Proteasome subunit beta type-5 (Psmb5), Mus musculus (entries 1 to 243 of 487)

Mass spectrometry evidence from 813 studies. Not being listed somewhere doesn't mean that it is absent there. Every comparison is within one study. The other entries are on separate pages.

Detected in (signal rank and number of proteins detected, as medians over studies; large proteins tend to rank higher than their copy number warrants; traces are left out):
• cortical cultures (Mus musculus with Human alphaherpesvirus 1) | no. 140 of 4100 (1 study)
• cortical cultures | no. 180 of 4200 (1 study)
• sperm | no. 250 of 4200 (3 studies, 250 to 500)
• cancer-associated fibroblasts | no. 300 of 5500 (1 study)
• LM3 cells | no. 330 of 5800 (1 study)
• anterior presomitic mesoderm | no. 400 of 7500 (1 study)
• posterior presomitic mesoderm | no. 400 of 7400 (1 study)
• somites | no. 410 of 7500 (1 study)
• Pfa1 cells | no. 300 of 4100 (1 study)
• neuroblastoma tumor | no. 470 of 8200 (2 studies, 390 to 560)
• iKras PDAC cells | no. 370 of 5100 (1 study)
• cultured hippocampal neurons | no. 350 of 4400 (1 study)
• round spermatids | no. 430 of 6100 (2 studies, 350 to 510)
• germinal vesicle oocytes | no. 340 of 3800 (2 studies, 320 to 350)
• dorsal root ganglion | no. 490 of 7900 (3 studies, 320 to 1100)
• paw skin | no. 460 of 6900 (2 studies, 430 to 490)
• dentate gyrus granule cell layer | no. 340 of 3700 (1 study)
• lung adenocarcinoma cells | no. 420 of 5500 (1 study)
• lens fiber cells | no. 270 of 2300 (1 study)
• small cell lung cancer cells | no. 430 of 5700 (1 study)
• C2C12 cells | no. 450 of 6100 (2 studies, 300 to 590)
• spermatocytes | no. 490 of 7000 (1 study)
• retinal progenitor cells | no. 410 of 4700 (1 study)
• primary myoblasts | no. 420 of 5000 (2 studies, 420 to 440)
• tenocytes | no. 480 of 6200 (1 study)
• head | no. 470 of 5800 (1 study)
• tail tendon | no. 300 of 2300 (1 study)
• testis | no. 450 of 5200 (9 studies, middle half 340 to 550)
• peripheral nerve | no. 350 of 2900 (1 study)
• primary neurons | no. 460 of 5000 (2 studies, 350 to 560)
• hippocampal CA pyramidal cell layer | no. 390 of 3800 (1 study)
• cardiac outflow tract | no. 510 of 6200 (1 study)
• pancreatic cancer organoids | no. 460 of 5100 (1 study)
• MPC3 cells | no. 330 of 2500 (1 study)
• oocytes and preimplantation embryos | no. 340 of 2600 (1 study)
• nucleus pulposus | no. 430 of 4300 (1 study)
• Hepa 1-6 cells | no. 520 of 6100 (2 studies, 450 to 580)
• cortico-hippocampal neurons | no. 410 of 3800 (1 study)
• IMG microglial cells | no. 610 of 7700 (2 studies, 590 to 620)
• large intestine | no. 590 of 7300 (1 study)
• thoracic aorta | no. 620 of 7900 (1 study)
• neocortex | no. 500 of 5100 (1 study)
• gastruloids | no. 500 of 5000 (1 study)
• neural progenitor cells | no. 340 of 2400 (3 studies, 250 to 540)
• lens | no. 390 of 3100 (2 studies, 380 to 410)
• B16 cells | no. 540 of 5600 (1 study)
• GT1-7 cells | no. 440 of 3700 (1 study)
• NCU10K cells | no. 440 of 3600 (1 study)
• cortical neurons (Mus musculus with West Nile virus) | no. 520 of 4800 (1 study)
• pancreatic cancer cells | no. 630 of 7100 (1 study)
• rectus femoris muscle | no. 390 of 2700 (1 study)
• reticulocytes | no. 340 of 2000 (1 study)
• MIN6 cells | no. 580 of 5600 (2 studies, 280 to 880)
• brainstem | no. 550 of 5000 (2 studies, 480 to 620)
• pancreatic epithelial cells | no. 580 of 5400 (1 study)
• cortical projection neurons | no. 300 of 1400 (1 study)
• hippocampal neurons | no. 690 of 7300 (2 studies, 440 to 940)
• metaphase II oocytes | no. 330 of 1600 (1 study)
• RAW264.7 cells (Mus musculus with Streptococcus suis) | no. 430 of 2800 (1 study)
• kidney medullary cells | no. 530 of 4200 (1 study)
• NIH-3T3 cells | no. 540 of 4300 (9 studies, middle half 460 to 860)
• Neuro-2a cells | no. 600 of 5200 (4 studies, 420 to 1000)
• embryonic cerebral cortex | no. 660 of 6200 (2 studies, 600 to 710)
• neural retina | no. 660 of 6200 (2 studies, 650 to 670)
• calvarial osteoblasts | no. 580 of 4800 (1 study)
• hepatoma cells | no. 780 of 8600 (1 study)
• midbrain | no. 600 of 5100 (1 study)
• embryonic fibroblasts | no. 600 of 4800 (26 studies, middle half 520 to 680)
• ear dermis | no. 380 of 2000 (1 study)
• LLC cells | no. 640 of 5500 (1 study)
• NSC-34 cells | no. 690 of 6300 (1 study)
• gonadal adipose tissue | no. 700 of 6400 (1 study)
• back skin | no. 530 of 3600 (1 study)
• suprachiasmatic nucleus | no. 350 of 1500 (1 study)
• embryo head | no. 770 of 7400 (1 study)
• MEF cells | no. 650 of 5100 (1 study)
• saliva | no. 480 of 2700 (1 study)
• spinal cord | no. 530 of 3400 (4 studies, 490 to 890)
• retina | no. 520 of 3000 (14 studies, middle half 480 to 670)
• activated CD4+ T cells | no. 650 of 4600 (2 studies, 580 to 720)
• C2C12 myotubes | no. 580 of 3700 (4 studies, 270 to 1100)
• AML12 cells | no. 610 of 4100 (3 studies, 580 to 850)
• C2C12 myoblasts | no. 400 of 1700 (1 study)
• ovary | no. 820 of 6900 (2 studies, 740 to 890)
• kidney tubules | no. 770 of 6100 (2 studies, 710 to 820)
• corpus callosum | no. 710 of 5100 (2 studies, 590 to 820)
• CT26 cells | no. 460 of 2100 (1 study)
• stomach | no. 880 of 7700 (3 studies, 660 to 1400)
• prostate | no. 560 of 3100 (2 studies, 510 to 610)
• pancreas | no. 700 of 4800 (4 studies, 530 to 1100)
• distal colon | no. 780 of 6000 (1 study)
• intestinal organoids | no. 690 of 4600 (3 studies, 660 to 830)
• fibroblasts | no. 820 of 6400 (2 studies, 720 to 920)
• spermatogonia | no. 790 of 5900 (2 studies, 670 to 920)
• pluripotent stem cells | no. 860 of 7000 (1 study)
• neural stem cells | no. 620 of 3600 (4 studies, 480 to 840)
• blood progenitor cells | no. 950 of 8300 (1 study)
• blastocyst | no. 680 of 4200 (5 studies, 300 to 800)
• embryonic stem cells | no. 740 of 4900 (26 studies, middle half 490 to 1000)
• immortalized bone marrow-derived macrophages | no. 750 of 5100 (3 studies, 650 to 1100)
• rod photoreceptors | no. 350 of 1100 (1 study)
• cortex | no. 540 of 2500 (5 studies, 300 to 1100)
• back skin dermis | no. 470 of 1900 (1 study)
• podocytes | no. 800 of 5500 (2 studies, 680 to 910)
• Y1 cells | no. 630 of 3400 (1 study)
• Pfa1 embryonic fibroblasts | no. 470 of 1900 (1 study)
• late 2-cell embryo | no. 790 of 5200 (2 studies, 710 to 870)
• sciatic nerve | no. 810 of 5500 (6 studies, 390 to 1500)
• proximal colon | no. 850 of 5900 (1 study)
• brain interstitial fluid | no. 250 of 510 (1 study)
• jejunum | no. 750 of 4500 (4 studies, 300 to 2300)
• glomeruli | no. 1100 of 9700 (1 study)
• oocytes | no. 670 of 3600 (5 studies, 220 to 2500)
• bEnd.3 cells | no. 830 of 5300 (2 studies, 710 to 940)
• blood serum | no. 260 of 520 (1 study)
• cerebral cortex | no. 760 of 4400 (16 studies, middle half 670 to 1200)
• morula | no. 560 of 2400 (4 studies, 280 to 870)
• soleus muscle | no. 750 of 4200 (7 studies, 390 to 1000)
• mammary tumor cells | no. 600 of 2800 (2 studies, 380 to 830)
• spinal cord stem cell cultures | no. 820 of 4900 (1 study)
• hippocampal slice culture | no. 500 of 1800 (1 study)
• pancreatic islets | no. 900 of 5700 (6 studies, 530 to 1400)
• cortical astrocytes | no. 970 of 6500 (1 study)
• skin fibroblasts | no. 880 of 5400 (1 study)
• CGR8 cells | no. 930 of 6000 (1 study)
• lung fibroblasts | no. 1000 of 7100 (1 study)
• left atrium | no. 880 of 5300 (2 studies, 820 to 950)
• embryo | no. 900 of 5400 (2 studies, 500 to 1300)
• lymph node fibroblastic reticular cells | no. 650 of 2800 (1 study)
• heart left ventricle | no. 740 of 3500 (6 studies, 470 to 1400)
• hippocampus | no. 800 of 4100 (47 studies, middle half 570 to 930)
• BV-2 cells | no. 980 of 6100 (4 studies, 520 to 1700)
• EpH4 cells | no. 530 of 1800 (1 study)
• late 1-cell embryo | no. 910 of 5200 (2 studies, 830 to 990)
• skin | no. 650 of 2600 (4 studies, 560 to 1500)
• 1-cell embryo | no. 570 of 2000 (2 studies, 340 to 790)
• cortical neurons | no. 890 of 4900 (9 studies, middle half 560 to 1300)
• muscle stem cells | no. 980 of 5900 (2 studies, 840 to 1100)
• colon crypt stem cells | no. 520 of 1600 (1 study)
• 8-cell embryo | no. 560 of 1900 (4 studies, 380 to 870)
• CLU177 cells | no. 830 of 4100 (1 study)
• BMA3.1A7 cells | no. 960 of 5500 (1 study)
• thalamus | no. 940 of 5200 (2 studies, 790 to 1100)
• MII oocytes | no. 940 of 5200 (3 studies, 820 to 1000)
• hypothalamus | no. 820 of 3900 (9 studies, middle half 750 to 990)
• striatum | no. 920 of 4900 (10 studies, middle half 640 to 1300)
• forebrain excitatory neurons | no. 910 of 4700 (1 study)
• forepaw | no. 790 of 3500 (1 study)
• cecum | no. 880 of 4200 (1 study)
• right atrium | no. 1000 of 5500 (2 studies, 890 to 1100)
• pericytes | no. 960 of 5000 (1 study)
• 2-cell embryo | no. 590 of 1800 (2 studies, 370 to 800)
• TtT/GF cells | no. 600 of 2000 (1 study)
• hepatocytes | no. 860 of 3900 (5 studies, 350 to 3100)
• skeletal muscle | no. 780 of 3200 (16 studies, middle half 510 to 1000)
• extensor digitorum longus muscle | no. 800 of 3400 (2 studies, 710 to 900)
• ascites | no. 530 of 1500 (2 studies, 450 to 600)
• brain | no. 920 of 4400 (46 studies, middle half 680 to 1200)
• diaphragm | no. 1100 of 6100 (1 study)
• granulosa cells | no. 790 of 3200 (1 study)
• kidney glomerulus | no. 1300 of 8800 (1 study)
• prefrontal cortex | no. 1100 of 5600 (4 studies, 560 to 1300)
• embryonic heart ventricle | no. 320 of 500 (1 study)
• brown adipose tissue | no. 960 of 4500 (10 studies, middle half 860 to 1400)
• tear fluid | no. 520 of 1300 (2 studies, 370 to 670)
• lung tumor-derived cells | no. 610 of 1800 (1 study)
• colon absorptive progenitor cells | no. 580 of 1600 (1 study)
• kidney | no. 1000 of 5100 (27 studies, middle half 790 to 1200)
• ventral tegmental area | no. 820 of 3200 (1 study)
• 4-cell embryo | no. 600 of 1700 (4 studies, 330 to 790)
• mIMCD-3 cells | no. 1000 of 5100 (2 studies, 930 to 1100)
• medial prefrontal cortex | no. 710 of 2400 (1 study)
• N9 microglia | no. 1200 of 6300 (1 study)
• middle cerebral artery | no. 480 of 1100 (1 study)
• cerebellum | no. 1100 of 5500 (9 studies, middle half 1000 to 1300)
• reprogrammed hepatocytes | no. 900 of 3800 (1 study)
• colon secretory progenitor cells | no. 500 of 1100 (1 study)
• liver | no. 1000 of 4800 (87 studies, middle half 800 to 1300)
• right ventricle | no. 1000 of 4800 (4 studies, 930 to 2000)
• trachea | no. 540 of 1300 (1 study)
• gastrocnemius muscle | no. 830 of 3100 (6 studies, 420 to 1600)
• muscle satellite cells | no. 780 of 2700 (1 study)
• adipose tissue | no. 1200 of 6500 (1 study)
• immortalized macrophages | no. 900 of 3400 (2 studies, 660 to 1100)
• Ba/F3 cells | no. 1100 of 4900 (3 studies, 1100 to 2700)
• alveolar type 2 cells | no. 940 of 3700 (1 study)
• subcutaneous white adipose tissue | no. 1200 of 6100 (3 studies, 1200 to 2200)
• cardiomyocytes | no. 970 of 3900 (2 studies, 790 to 1200)
• MH22a cells | no. 1200 of 6300 (1 study)
• muscle | no. 920 of 3500 (2 studies, 880 to 960)
• colon enterocytes | no. 600 of 1500 (1 study)
• RAW264.7 cells | no. 1100 of 5100 (4 studies, 930 to 1200)
• frontal cortex | no. 1000 of 4200 (3 studies, 450 to 1300)
• heart | no. 940 of 3500 (34 studies, middle half 760 to 1200)
• blood plasma | no. 460 of 840 (7 studies, 170 to 680)
• olfactory bulb | no. 970 of 3600 (3 studies, 340 to 1600)
• tibialis anterior muscle | no. 720 of 2000 (3 studies, 420 to 990)
• left ventricle | no. 1100 of 4700 (6 studies, 920 to 2100)
• superior mesenteric artery | no. 800 of 2400 (1 study)
• aorta | no. 1000 of 3600 (5 studies, 310 to 1600)
• intestine | no. 1300 of 6000 (4 studies, 460 to 2600)
• glomerulus | no. 1100 of 4200 (3 studies, 840 to 1100)
• heart infarct border zone | no. 900 of 2900 (1 study)
• colon tuft cells | no. 480 of 830 (1 study)
• 3T3-L1 adipocytes | no. 920 of 3000 (1 study)
• cornea | no. 530 of 1000 (2 studies, 470 to 600)
• lung tumor | no. 1200 of 5000 (2 studies, 970 to 1400)
• cultured microglia | no. 1400 of 7000 (1 study)
• alveolar macrophages | no. 1100 of 4000 (1 study)
• flexor digitorum brevis muscle | no. 700 of 1700 (1 study)
• skeletal muscle fibers | no. 700 of 1700 (2 studies, 400 to 1000)
• spinal cord neural stem cells | no. 1300 of 5400 (1 study)
• epididymal white adipose tissue | no. 1200 of 4800 (5 studies, 730 to 1600)
• leukemia stem cells | no. 1400 of 6100 (2 studies, 1000 to 1700)
• circle of Willis | no. 1100 of 4000 (1 study)
• feces (microbial community with Mus musculus) | no. 480 of 750 (1 study)
• mini-oocytes | no. 1400 of 6000 (1 study)
• ileum | no. 1400 of 6100 (1 study)
• quadriceps muscle | no. 1000 of 3100 (3 studies, 630 to 1700)
• motor cortex | no. 820 of 2100 (1 study)
• spleen | no. 1500 of 7000 (10 studies, middle half 1100 to 2400)
• CD8+ T cells | no. 1500 of 6800 (9 studies, middle half 1400 to 1900)
• RIL-175 cells | no. 800 of 1900 (1 study)
• intestinal epithelial cells | no. 1600 of 7300 (1 study)
• colon | no. 1100 of 3400 (11 studies, middle half 800 to 1500)
• triceps brachii muscle | no. 850 of 2000 (1 study)
• lung neutrophils | no. 1200 of 4200 (1 study)
• colon epithelial cells | no. 1300 of 4700 (5 studies, 580 to 2900)
• colon (Mus musculus with Citrobacter rodentium) | no. 1300 of 4700 (1 study)
• J774A.1 cells | no. 1500 of 5900 (1 study)
• bone marrow | no. 1300 of 4400 (4 studies, 800 to 1400)
• inhibitory forebrain neurons | no. 1200 of 3800 (1 study)
• forebrain | no. 1400 of 4700 (2 studies, 1200 to 1600)
• small intestine | no. 1600 of 6000 (2 studies, 820 to 2300)
• ventral mesencephalon | no. 780 of 1500 (1 study)
• mesangial cells | no. 1200 of 3500 (1 study)
• cortical thymic epithelial cells | no. 1100 of 2900 (1 study)
• orthotopic ovarian tumor | no. 630 of 930 (1 study)
• bone marrow-derived macrophages (Mus musculus with Mycobacterium avium) | no. 960 of 2100 (1 study)
• preosteoclasts | no. 1600 of 5600 (1 study)
• lung | no. 1500 of 5000 (21 studies, middle half 1000 to 1800)
• pre-B cells | no. 1200 of 3100 (1 study)
• cone photoreceptors | no. 710 of 1100 (1 study)